Plasmodium berghei PBANKA_0941900 (histone H4, putative)

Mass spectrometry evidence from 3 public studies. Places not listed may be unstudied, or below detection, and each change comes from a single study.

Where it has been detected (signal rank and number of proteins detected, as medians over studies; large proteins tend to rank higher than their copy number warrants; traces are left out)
  schizonts  no. 190 of 1800 (1 study)
  salivary gland (Anopheles gambiae with Plasmodium berghei)  no. 340 of 3000 (1 study)
  zygotes  no. 340 of 1200 (1 study)

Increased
  Plasmodium berghei infection vs uninfected [salivary glands of adult female Anopheles gambiae mosquitoes]: quantified only in P. berghei infected (n=3)